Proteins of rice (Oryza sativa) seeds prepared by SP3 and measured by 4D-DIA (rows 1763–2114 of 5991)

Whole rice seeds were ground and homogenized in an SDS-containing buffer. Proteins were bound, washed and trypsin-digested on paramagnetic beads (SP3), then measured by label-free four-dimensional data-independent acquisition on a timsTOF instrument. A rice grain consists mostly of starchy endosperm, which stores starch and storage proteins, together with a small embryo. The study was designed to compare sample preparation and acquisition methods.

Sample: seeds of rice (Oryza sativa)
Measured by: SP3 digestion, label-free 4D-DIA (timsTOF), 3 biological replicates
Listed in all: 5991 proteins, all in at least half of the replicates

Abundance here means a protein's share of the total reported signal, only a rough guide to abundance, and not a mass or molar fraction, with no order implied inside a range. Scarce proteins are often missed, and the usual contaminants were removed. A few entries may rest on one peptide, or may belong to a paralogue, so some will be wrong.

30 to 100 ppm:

| Gene | Protein id | Name |
| --- | --- | --- |
| 4CL3 | Q6ETN3 | 4-coumarate--CoA ligase 3 |
| ABH1 | Q10LJ0 | Nuclear cap-binding protein subunit 1 |
| ACBP1 | Q84SC3 | Acyl-CoA-binding domain-containing protein 1 |
| ADK-A | Q08479 | Adenylate kinase 3 |
| AGO4A | Q9SDG8 | Protein argonaute 4A |
| ASA2 | Q9XJ29 | Anthranilate synthase alpha subunit 2, chloroplastic |
| B1099D03.28 | Q5N8R3 | phosphoribosylformylglycinamidine synthase |
| B1370C05.20 | Q6YU89 | HECT-type E3 ubiquitin transferase |
| B1377B10.13 | A0A0P0W315 | Glutamate decarboxylase |
| BC1L6 | Q6Z4G8 | COBRA-like protein 1 |
| BSL2 | Q2QM47 | Serine/threonine-protein phosphatase BSL2 homolog |
| CAD2 | Q6ZHS4 | Cinnamyl alcohol dehydrogenase 2 |
| CAM1-1 | Q0JNS6 | Calmodulin-1 |
| CCS | Q7XTY9 | Copper chaperone for superoxide dismutase, chloroplastic |
| CESA3 | Q69V23 | Probable cellulose synthase A catalytic subunit 3 [UDP-forming] |
| CHLI | Q53RM0 | Magnesium-chelatase subunit ChlI, chloroplastic |
| CHMP1 | Q84VG1 | ESCRT-related protein CHMP1 |
| COX1 | P14578 | Cytochrome c oxidase subunit 1 |
| CPK24 | Q53P85 | Calcium-dependent protein kinase 24 |
| CPK5 | Q0DYK7 | Calcium-dependent protein kinase 5 |
| CSN5 | Q8H936 | COP9 signalosome complex subunit 5 |
| CSN6 | Q6ZKM2 | COP9 signalosome complex subunit 6 |
| CUL1 | Q5ZC88 | Cullin-1 |
| EFTS | Q6ZJS7 | Elongation factor Ts, mitochondrial |
| FOR1 | Q8GT95 | Polygalacturonase inhibitor 1 |
| GLO3 | Q7FAS1 | Glycolate oxidase 3 |
| GRXS10 | Q0J3L4 | Monothiol glutaredoxin-S10 |
| HAL3 | Q69K55 | Phosphopantothenoylcysteine decarboxylase |
| HSP23.2 | Q7XUW5 | 23.2 kDa heat shock protein |
| HXK2 | Q2KNB9 | Hexokinase-2 |
| HXK3 | Q2KNB4 | Hexokinase-3 |
| ILL3 | Q851L5 | IAA-amino acid hydrolase ILR1-like 3 |
| ILL7 | Q8H3C9 | IAA-amino acid hydrolase ILR1-like 7 |
| ILL8 | Q8H3C8 | IAA-amino acid hydrolase ILR1-like 8 |
| IRL3 | Q7XK44 | Plant intracellular Ras-group-related LRR protein 3 |
| ISA3 | B9G434 | Isoamylase 3, chloroplastic |
| LOC_Os03g25940 | Q10KP4 | Cys/Met metabolism PLP-dependent enzyme family protein, expressed |
| LOC_Os03g44660 | A0A0P0W0Q9 | 5'-nucleotidase |
| LOC_Os10g35070 | A0A5S6RCE6 | Alpha-galactosidase |
| LOC_Os10g36780 | Q337C3 | Prolyl carboxypeptidase like protein, putative, expressed |
| LOC_Os11g05650 | Q2RAE7 | Dcp1-like decapping family, putative |
| LOC_Os11g08940 | A0A0P0XZX0 | Dna-directed rna polymerase ii 8.2 kDa polypeptide (Ec 2.7.7.6)(Rpb10) (Rp10) (Abc10) |
| LOC_Os11g16320 | A0A0P0Y188 | ER membrane protein complex subunit 10 |
| LOC_Os11g24510 | H2KW76 | Carboxypeptidase |
| LOC_Os11g47840 | Q0IQV5 | RHOMBOID-like protein |
| LOC_Os12g01260 | Q2QYX6 | Sec61beta family protein, expressed |
| MCCA | Q2QMG2 | Methylcrotonoyl-CoA carboxylase subunit alpha, mitochondrial |
| MPK1 | Q84UI5 | Mitogen-activated protein kinase 1 |
| nad2 | Q8HCM1 | NADH dehydrogenase subunit 2 |
| NIT4 | Q6H849 | Bifunctional nitrilase/nitrile hydratase NIT4 |
| NMCP1A | Q0DY81 | Nuclear matrix constituent protein 1a |
| NTRB | Q6ZFU6 | Thioredoxin reductase NTRB |
| OEP80 | Q6H7M7 | Outer envelope protein 80, chloroplastic |
| OJ1008_E09.121 | Q84ZT4 | Uncharacterized protein |
| OJ1111_B11.16 | A0A5S6RDM7 | Dex1 protein |
| OJ1124_G07.11 | A3AAW9 | Sucrase-like protein |
| OJ1135_F06.22 | A3A4A7 | Glycosyltransferase |
| OJ1282_H11.31-1 | Q0DZ57 | Acyl-[acyl-carrier-protein] hydrolase |
| OJ1529_G03.21-1 | Q0JI70 | Kinase-like protein splice variant 1 |
| OJ1596_C06.3 | B9G3X2 | formate--tetrahydrofolate ligase |
| OJ1669_F01.12-2 | A3A8S8 | 2 coiled coil domains of eukaryotic origin (31.3 kD)-like protein |
| OJ1714_H10.127 | A0A0P0X2S8 | GPI-anchored protein-like |
| OJ1725_H08.12-1 | A3A9Y4 | Mechanosensitive ion channel protein |
| OJ1743A09.5 | A3AFL0 | Beta-1,3-glucanase |
| OPR7 | Q6Z965 | 12-oxophytodienoate reductase 7 |
| Os01g0100700 | A0A8J8Y851 | Small ribosomal subunit protein uS7c |
| Os01g0133500 | A0A0P0UXY3 | Os01g0133500 protein |
| Os01g0180000 | B9ETG7 | Leucine-rich repeat/extensin 1 |
| Os01g0226400 | A0A0P0UZZ6 | Os01g0226400 protein |
| Os01g0248400 | A0AA97PZ52 | Isocitrate dehydrogenase |
| Os01g0249200 | Q7F7D4 | Germin-like protein |
| Os01g0256900 | Q9LGE6 | Probable U6 snRNA-associated Sm-like protein LSm4 |
| Os01g0279200 | A0A0P0V105 | COP9 signalosome complex subunit 2 |
| Os01g0284700 | A0A0P0V1A9 | Peptidyl-prolyl cis-trans isomerase |
| Os01g0314100 | A0A0N7KCU6 | Dihydrolipoamide acetyltransferase component of pyruvate dehydrogenase complex |
| Os01g0323000 | A0A0P0V287 | Os01g0323000 protein |
| Os01g0511100 | Q7F6U8 | ER6 protein |
| Os01g0593700 | A0A0P0V4W1 | Os01g0593700 protein |
| Os01g0664200 | A2ZWA0 | Os01g0664200 protein |
| Os01g0703600 | A2ZWZ7 | Os01g0703600 protein |
| Os01g0723600 | Q8S2E5 | Ribose-phosphate pyrophosphokinase 3, chloroplastic |
| Os01g0757500 | A0A8J8XK77 | Calcyclin-binding protein |
| Os01g0764400 | A2ZY47 | Chorismate mutase |
| Os01g0836800 | A0A979HKM6 | Lung seven transmembrane receptor 1 |
| Os01g0850900 | A0A0P0VAD1 | Os01g0850900 protein |
| Os01g0916200 | Q7F2Y2 | AP-4 complex subunit epsilon |
| Os01g0941200 | A0A8J8XIS9 | Endo-1,3-beta-glucanase |
| Os01g0952600 | A0A0P0VD52 | beta-galactosidase |
| Os01g0978100 | B9EX17 | Cysteine synthase |
| Os02g0100700 | B9F1M9 | Os02g0100700 protein |
| Os02g0120900 | A0A0N7KEK9 | Os02g0120900 protein |
| Os02g0121000 | B9F261 | glutamate--tRNA ligase |
| Os02g0139300 | Q6YXZ6 | Os02g0139300 protein |
| Os02g0149800 | Q67UX7 | Probable protein phosphatase 2C 10 |
| Os02g0181800 | A3A3T9 | Os02g0181800 protein |
| Os02g0194800 | A0A0P0VG08 | TBCC domain-containing protein 1 |
| Os02g0205300 | Q6Z6C9 | 26S proteasome regulatory particle triple-A ATPase subunit6 |
| Os02g0244700 | A0A0P0VH10 | phosphoenolpyruvate carboxylase |
| Os02g0276200 | A0A0P0VHI0 | Os02g0276200 protein |
| Os02g0533800 | Q0E0P2 | Os02g0533800 protein |
| Os02g0575800 | A0A0P0VKS3 | Aldose 1-epimerase |
| Os02g0612000 | B9F116 | GrpE protein homolog |
| Os02g0626400 | A3A985 | Phenylalanine ammonia-lyase |
| Os02g0653800 | B9F1F0 | GTP-binding protein YPTM2 |
| Os02g0690700 | A3AAA5 | Clathrin coat assembly protein AP50 |
| Os02g0697300 | B9F1Y3 | Os02g0697300 protein |
| Os02g0707900 | A3AAK0 | Ethylene-responsive protein-like |
| Os02g0779200 | A0A0P0VQ83 | Os02g0779200 protein |
| Os02g0831800 | A0A0P0VRQ4 | homoserine kinase |
| Os03g0121200 | Q0DVN1 | Peroxidase |
| Os03g0126000 | Q0DVK2 | Os03g0126000 protein |
| Os03g0226700 | A0A0N7KGV4 | Os03g0226700 protein |
| Os03g0278200 | A0A8J8XNF3 | Os03g0278200 protein |
| Os03g0279400 | Q10N79 | Arginine biosynthesis bifunctional protein ArgJ, chloroplastic |
| Os03g0283600 | Q8H8U0 | Cardiolipin synthase (CMP-forming) |
| Os03g0292800 | B9F7S6 | Os03g0292800 protein |
| Os03g0307400 | Q0DSH8 | Os03g0307400 protein |
| Os03g0313600 | Q0DSE5 | Adenylosuccinate lyase |
| Os03g0322500 | B9F873 | Os03g0322500 protein |
| Os03g0358100 | A0A8J8YSU3 | Glutathione peroxidase |
| Os03g0360500 | A3AI57 | ER membrane protein complex subunit 4 |
| Os03g0417800 | Q7Y1L9 | Protein SPIRAL1-like 1 |
| Os03g0563600 | Q0DQS9 | Peroxidase |
| Os03g0654700 | A3AKZ4 | cysteine dioxygenase |
| Os03g0711500 | Q9AUR7 | Coatomer subunit alpha-2 |
| Os03g0772800 | A0A0P0W3Z3 | Cytochrome c oxidase subunit VIa |
| Os03g0807700 | A3ANV4 | Os03g0807700 protein |
| Os03g0850800 | Q0DLR5 | Os03g0850800 protein |
| Os03g0854400 | A0A0P0W5Q6 | Os03g0854400 protein |
| Os04g0112300 | A0A5S6RAX4 | tRNA (adenine(58)-N(1))-methyltransferase non-catalytic subunit TRM6 |
| Os04g0165700 | A0A0P0W7A9 | Cysteine synthase |
| Os04g0266900 | A0A0P0W806 | transketolase |
| Os04g0310500 | A0A8J8XGQ3 | Os04g0310500 protein |
| Os04g0483500 | A3AUZ5 | OSJNBa0081L15.5 protein |
| Os04g0504800 | Q0JBX5 | Polyadenylate-binding protein |
| Os04g0518000 | A0A0P0WCG2 | Adenosine kinase |
| Os04g0534400 | A0A8J8XU95 | Os04g0534400 protein |
| Os04g0592400 | A0A0P0WEE6 | OSJNBa0009P12.17 protein |
| Os04g0594400 | A3AWZ8 | OSJNBa0009P12.34 protein |
| Os04g0618500 | A0A5S6R6U9 | Gamma-soluble NSF attachment protein |
| Os04g0648900 | Q0J9J4 | OSJNBa0010D21.10 protein |
| Os04g0670200 | P25777 | Oryzain beta chain |
| Os05g0102600 | A0A0P0WH28 | RING-type E3 ubiquitin transferase |
| Os05g0103600 | A0A0N7KK02 | Ankyrin protein |
| Os05g0168400 | B9FHR2 | Os05g0168400 protein |
| Os05g0181000 | A0A0P0WIN7 | Os05g0181000 protein |
| Os05g0251500 | Q0DJM9 | Protein kish |
| Os05g0331800 | A0A0P0WKV0 | Os05g0331800 protein |
| Os05g0345400 | A0A0P0WL22 | Os05g0345400 protein |
| Os05g0364600 | B9FP64 | Os05g0364600 protein |
| Os05g0436900 | B9FPS7 | S-acyltransferase |
| Os05g0437500 | Q0DHV6 | Protein YIP |
| Os05g0517200 | A0A0P0WPQ7 | Trehalose 6-phosphate phosphatase |
| Os05g0533800 | B9FHA6 | Os05g0533800 protein |
| Os05g0553700 | A0A0P0WQ70 | Os05g0553700 protein |
| Os05g0566900 | B9FLN2 | Os05g0566900 protein |
| Os05g0597100 | B9FLY4 | Os05g0597100 protein |
| Os06g0136000 | A0A0P0WSM9 | Hypersensitive-induced reaction protein 4 |
| Os06g0204400 | A0A0P0WU27 | Os06g0204400 protein |
| Os06g0308000 | A0A0P0WVM2 | peptidylprolyl isomerase |
| Os06g0468400 | A0A0N7KM37 | Os06g0468400 protein |
| Os06g0589500 | A0A0N7KMC2 | Os06g0589500 protein |
| Os06g0608300 | A0A0P0WYL8 | Elongation factor 2 |
| Os06g0644100 | A0A0P0WZQ5 | Os06g0644100 protein |
| Os06g0653900 | B9FQ98 | Os06g0653900 protein |
| Os07g0103200 | Q8LH03 | DDRGK domain-containing protein 1 |
| Os07g0150100 | A0A0P0X2S7 | ERD4 protein |
| Os07g0204900 | A0A0P0X3X5 | Zeta-carotene desaturase |
| Os07g0498800 | Q0D698 | Os07g0498800 protein |
| Os07g0500300 | Q0D691 | Chitinase III-like protein |
| Os07g0506000 | A3BK49 | Os07g0506000 protein |
| Os07g0548900 | B7F961 | Os07g0548900 protein |
| Os07g0555200 | B9FXV5 | Eukaryotic translation initiation factor 4G |
| Os07g0573100 | A0A0P0X7N3 | Adenylyl-sulfate kinase |
| Os07g0672700 | A0A0P0XAB3 | Glycosyltransferase |
| Os07g0674700 | Q0D3P2 | Cytoplasmic ribosomal protein L18 |
| Os07g0691200 | A0A0P0XAD7 | Os07g0691200 protein |
| Os08g0154700 | A0A0P0XBT0 | Sm-like protein LSM2 |
| Os08g0190200 | A0A0P0XCP2 | Os08g0190200 protein |
| Os08g0323000 | A0A0P0XEB1 | Signal recognition particle subunit SRP68 |
| Os08g0338700 | B9G0F2 | GrpE protein homolog |
| Os08g0430700 | A0A0P0XFW5 | Os08g0430700 protein |
| Os08g0433100 | B9G125 | GDT1-like protein 5 |
| Os08g0440500 | A3BTJ0 | Os08g0440500 protein |
| Os08g0442300 | A0A5S6RBL3 | Os08g0442300 protein |
| Os08g0500900 | A3BUJ7 | phosphoribosylglycinamide formyltransferase 1 |
| Os08g0503200 | B9G1P2 | glycerophosphodiester phosphodiesterase |
| Os08g0513600 | Q6Z8M9 | Os08g0513600 protein |
| Os08g0556600 | A3BVP0 | Fiber protein Fb14 |
| Os09g0127700 | A3BW76 | Os09g0127700 protein |
| Os09g0278000 | A0A5S6RCF1 | Os09g0278000 protein |
| Os09g0338400 | A3BXP3 | cysteine desulfurase |
| Os09g0379900 | Q0J250 | glucan endo-1,3-beta-D-glucosidase |
| Os09g0401200 | Q6ES52 | TPR repeat-containing thioredoxin TDX |
| Os09g0467200 | Q6YXG7 | glutathione transferase |
| Os09g0505300 | A3C0E8 | Acyl-[acyl-carrier-protein] hydrolase |
| Os09g0514600 | A0A0P0XQ29 | Os09g0514600 protein |
| Os09g0538800 | Q651F3 | CLB1 protein |
| Os09g0568900 | A3C1N9 | F1F0-ATPase inhibitor protein |
| Os10g0346600 | A3C3U7 | Os10g0346600 protein |
| Os10g0413500 | B9G5Q6 | procollagen-proline 4-dioxygenase |
| Os10g0456600 | A3C5E6 | Os10g0456600 protein |
| Os10g0518200 | A0A5S6RBE7 | Cytochrome |
| Os10g0518800 | Q0IWC5 | Os10g0518800 protein |
| Os11g0123400 | A0A0N7KSC9 | ethanolamine-phosphate cytidylyltransferase |
| Os11g0512000 | A0A8J8YRB3 | Os11g0512000 protein |
| Os11g0528700 | A0A0P0Y303 | Os11g0528700 protein |
| Os11g0538900 | A0A8J8Y6I9 | Citrate synthase |
| Os11g0599500 | Q2R1M8 | DEAD-box ATP-dependent RNA helicase 52C |
| Os11g0659500 | A3CDM0 | Acyl-[acyl-carrier-protein] hydrolase |
| Os11g0673100 | B9FSM5 | Os11g0673100 protein |
| Os12g0112250 | A0A0P0Y676 | Os12g0112250 protein |
| Os12g0159600 | A0A8J8YMH9 | Os12g0159600 protein |
| Os12g0285500 | Q0INW1 | Probable Ufm1-specific protease |
| Os12g0485800 | A3CHD9 | Os12g0485800 protein |
| Os12g0502200 | A3CHM3 | Os12g0502200 protein |
| Os12g0562900 | A0A8J8XTI6 | Prefoldin subunit 3 |
| Os12g0600400 | A0A5S6RD66 | pyridoxal kinase |
| Os12g0630200 | A3CJP3 | Os12g0630200 protein |
| OSJNBa0010D22.25 | A0A0P0W0M1 | Paladin |
| OSJNBa0015K02.22 | Q7XM29 | Molybdopterin biosynthesis protein CNX1 |
| OSJNBa0018M05.6 | A0A0N7KJX0 | OSJNBa0018M05.6 protein |
| OSJNBa0026E05.6 | Q6YXY3 | Splicing factor 3b, subunit 3, 130kDa |
| OSJNBa0027H06.1 | Q7XR98 | OSJNBa0027H06.1 protein |
| OSJNBa0032L17.6 | A0A0P0VQU7 | PRLI-interacting factor L-like |
| OSJNBa0041P03.2 | A0A0P0XVQ5 | Signal tranduction protein |
| OSJNBa0053B21.14 | A0A0P0W9Z3 | OSJNBa0053B21.14 protein |
| OSJNBa0069D17.1 | Q7XVK0 | OSJNBa0069D17.1 protein |
| OSJNBa0076N16.4 | Q7X7T4 | Protoporphyrinogen oxidase |
| OSJNBa0083F15.15 | A0A0P0VZW9 | Ubiquitin conjugation factor |
| OSJNBa0085K21.52 | Q6H4V1 | 4-hydroxyphenylpyruvate dioxygenase |
| OSJNBa0088K19.14 | Q7X7V8 | OSJNBa0088K19.14 protein |
| OSJNBb0015I11.23 | A0A5S6RBF7 | Os10g0542200 protein |
| OSJNBb0018B10.16 | A0A0P0XWD2 | UBX domain-containing protein |
| OSJNBb0024N19.9 | A0A0P0W1K2 | Nitrate transporter, putative |
| OSJNBb0034P05.1 | A3AJF4 | Expressed protein |
| OSJNBb0043C10.11 | A0A0P0VS16 | 40S ribosomal protein S17 |
| OSJNBb0059G13.6 | B9F908 | Expressed protein |
| OSJNBb0093E13.1 | B9F6B9 | Os03g0784400 protein |
| OsJ_00315 | A2ZP36 | Uncharacterized protein |
| OsJ_00683 | B9ETJ9 | DUF8003 domain-containing protein |
| OsJ_01236 | B9EV51 | Rab proteins geranylgeranyltransferase component |
| OsJ_03516 | A0A8J8Y207 | phosphoenolpyruvate carboxylase |
| OsJ_03614 | B9ET85 | ubiquitinyl hydrolase 1 |
| OsJ_04072 | B9EUE7 | NADP-dependent oxidoreductase domain-containing protein |
| OsJ_04600 | A3A130 | GYF domain-containing protein |
| OsJ_04629 | B9EW03 | Aspartokinase |
| OsJ_04843 | B9EWK5 | RING-type domain-containing protein |
| OsJ_05035 | B9F1R2 | RNA helicase |
| OsJ_05328 | B9F2N1 | Uncharacterized protein |
| OsJ_05362 | A3A338 | TOG domain-containing protein |
| OsJ_06467 | B9F5B9 | GST C-terminal domain-containing protein |
| OsJ_06651 | B9EZV5 | carboxypeptidase D |
| OsJ_06940 | B9F0A5 | quinol--cytochrome-c reductase |
| OsJ_07106 | B9F0I0 | Transmembrane 9 superfamily member |
| OsJ_07336 | B9F0U0 | Cyclin G-associated kinase-like protein |
| OsJ_08332 | B9F2X6 | Nucleoprotein TPR/MLP1 domain-containing protein |
| OsJ_09196 | B9FAH6 | 1,3-beta-glucan synthase |
| OsJ_10088 | B9F6P7 | Endoplasmic reticulum transmembrane protein |
| OsJ_10089 | A3AFY2 | Small nuclear ribonucleoprotein Sm D3 |
| OsJ_10175 | A3AG67 | phosphoenolpyruvate carboxykinase (ATP) |
| OsJ_10236 | B9F767 | EF-hand domain-containing protein |
| OsJ_10547 | A0A8J8XS63 | 4-coumarate--CoA ligase |
| OsJ_10749 | B9F8B5 | valine--tRNA ligase |
| OsJ_10871 | A3AI05 | DUF1618 domain-containing protein |
| OsJ_11892 | B9FA08 | Uncharacterized protein |
| OsJ_11898 | B9FA12 | DNA-directed RNA polymerase subunit beta |
| OsJ_12764 | B9F5Y2 | 4Fe-4S ferredoxin-type domain-containing protein |
| OsJ_15109 | A0A8J8YCI9 | Agmatine deiminase |
| OsJ_15570 | B9FGB1 | Uncharacterized protein |
| OsJ_16671 | A0A8J8XKE7 | Pre-mRNA cleavage factor Im 25 kDa subunit |
| OsJ_16811 | B9FM11 | Uncharacterized protein |
| OsJ_16891 | B9FM55 | Beta-hexosaminidase |
| OsJ_16928 | Q9LIV9 | Genomic DNA, chromosome 5, clone:P0699E04 |
| OsJ_17200 | B9FHN3 | HECT-type E3 ubiquitin transferase |
| OsJ_17999 | A0A8J8Y5G8 | Peptidase C1A papain C-terminal domain-containing protein |
| OsJ_19875 | B9FR59 | 1,3-beta-glucan synthase |
| OsJ_20598 | B9FS72 | PPIase cyclophilin-type domain-containing protein |
| OsJ_22612 | A3BF98 | Protein RER1 |
| OsJ_22617 | B9FQU4 | Arogenate dehydrogenase isoform 2 |
| OsJ_23024 | Q6ZE11 | GYF domain-containing protein |
| OsJ_23425 | B9FVZ7 | Uncharacterized protein |
| OsJ_24760 | B9FXY3 | SEC7 domain-containing protein |
| OsJ_25176 | B9FUA8 | CG-1 domain-containing protein |
| OsJ_25262 | A3BMJ5 | Ras-related protein RABA5a |
| OsJ_25452 | A3BN31 | UDP-N-acetylglucosamine--dolichyl-phosphate N-acetylglucosaminephosphotransferase |
| OsJ_26549 | B9FZS9 | glucose-6-phosphate 1-epimerase |
| OsJ_26663 | B9FZZ2 | Uncharacterized protein |
| OsJ_26838 | A3BRT1 | Eukaryotic translation initiation factor 3 subunit I |
| OsJ_27378 | A3BTA5 | Uncharacterized protein |
| OsJ_27412 | A0A8J8XQX5 | NADH-ubiquinone oxidoreductase 21kDa subunit N-terminal domain-containing protein |
| OsJ_27736 | B9G1I1 | Histidine kinase/HSP90-like ATPase domain-containing protein |
| OsJ_29182 | A3BYC3 | 4-coumarate--CoA ligase |
| OsJ_29309 | A0A8J8XM44 | Haloacid dehalogenase-like hydrolase domain-containing protein Sgpp |
| OsJ_29312 | B9G3I1 | Uncharacterized protein |
| OsJ_29767 | B9G468 | Phosphofructokinase domain-containing protein |
| OsJ_30452 | B9G588 | Uncharacterized protein |
| OsJ_31399 | A0A8J8XLD6 | Translation initiation factor eIF2B subunit beta |
| OsJ_31978 | A3C5Z3 | Late embryogenesis abundant protein LEA-2 subgroup domain-containing protein |
| OsJ_32110 | B9G6K0 | Tubulin-specific chaperone D C-terminal domain-containing protein |
| OsJ_32483 | A0A8J8YKK3 | Nucleic acid binding protein |
| OsJ_33894 | A3CBA1 | Protein transport protein Sec24-like CEF |
| OsJ_34892 | A0A8J8Y668 | enoyl-[acyl-carrier-protein] reductase |
| OsJ_34952 | A0A8J8XKF9 | Protein kinase domain-containing protein |
| OsJ_35620 | A0A8J8XLG4 | Enoyl reductase (ER) domain-containing protein |
| OsJ_36388 | A0A8J8YJM7 | Riboflavin synthase |
| OsJ_36626 | B9GDX2 | Purple acid phosphatase |
| OSK3 | Q852Q0 | Serine/threonine protein kinase OSK3 |
| OVP5 | Q75U52 | H(+)-exporting diphosphatase |
| P0039H02.109 | Q0D8E6 | Neurofilament triplet M protein-like protein |
| P0470D12.125 | B7EN02 | Stress-related protein |
| P0488D02.22-1 | B9G3Y7 | Fiber annexin |
| P0505A04.10-2 | A0A0P0WYX1 | tryptophan synthase |
| P0510F09.27 | Q8LR51 | non-specific serine/threonine protein kinase |
| P0519E12.120 | Q0D4E2 | Os07g0632600 protein |
| P0523A04.129 | Q0D7J4 | Os07g0240600 protein |
| P0556B08.19-2 | A0A0P0WYT5 | VWFA domain-containing protein |
| P0582D05.140 | A3BPC6 | Lipid transfer protein |
| P0640E12.105 | B9FX67 | Peptidyl-prolyl cis-trans isomerase |
| P0643F09.19-1 | Q6K6A8 | Tubulin-specific chaperone A |
| P0711H09.5 | Q6Z8P2 | N-acyl-aliphatic-L-amino acid amidohydrolase |
| PAO | Q0DV66 | Pheophorbide a oxygenase, chloroplastic |
| PARP3 | Q0E0Q3 | Protein ADP-ribosyltransferase PARP3 |
| PDIL5-4 | Q69SA9 | Protein disulfide isomerase-like 5-4 |
| PFK | A0A0P0UZU8 | ATP-dependent 6-phosphofructokinase |
| pinA | A5HEI2 | Bowman-Birk type proteinase inhibitor A |
| PP2A2 | Q10BT5 | Serine/threonine-protein phosphatase PP2A-2 catalytic subunit |
| PRP19 | Q9AV81 | Pre-mRNA-processing factor 19 |
| PRXIIE-2 | Q7F8S5 | Peroxiredoxin-2E-2, chloroplastic |
| PSBS2 | Q0J8R9 | Photosystem II 22 kDa protein 2, chloroplastic |
| QS | Q2QTL0 | Quinolinate synthase, chloroplastic |
| RCCR1 | Q338P6 | Red chlorophyll catabolite reductase 1, chloroplastic |
| REP2 | Q8GS39 | Asparaginyl endopeptidase Rep2 |
| RIBA1 | Q6Z234 | Probable bifunctional riboflavin biosynthesis protein RIBA 1, chloroplastic |
| rup1 | Q2A0M6 | Root uracil permease 1 |
| SAPK3 | P0C5D6 | Serine/threonine-protein kinase SAPK3 |
| SCAMP2 | Q7F613 | Secretory carrier-associated membrane protein 2 |
| SDH6 | Q6ZCC4 | Succinate dehydrogenase subunit 6, mitochondrial |
| Smt2-1 | O82427 | 24-methylenesterol C-methyltransferase 2 |
| SPDSYN1 | Q9SMB1 | Spermidine synthase 1 |
| SPS3 | Q67WN8 | Probable sucrose-phosphate synthase 3 |
| SUS5 | H6TFZ4 | Sucrose synthase 5 |
| TOM20 | Q5JJI4 | Probable mitochondrial import receptor subunit TOM20 |
| TPR1 | Q5NBT9 | Protein TPR1 |
| U2AF65B | Q2QZL4 | Splicing factor U2af large subunit B |
| UAM2 | Q7FAY6 | Probable inactive UDP-arabinopyranose mutase 2 |
| UBC5A | Q8S920 | Ubiquitin-conjugating enzyme E2 5A |
| UGD5 | Q2QS13 | UDP-glucose 6-dehydrogenase 5 |
| UMPS1 | Q9LDN2 | Uridine 5'-monophosphate synthase |
| VPE1 | Q84LM2 | Vacuolar-processing enzyme beta-isozyme 1 |
| VPS9A | Q10NQ3 | Vacuolar protein sorting-associated protein 9A |
| Y14A | B7FAL5 | RNA-binding protein Y14A |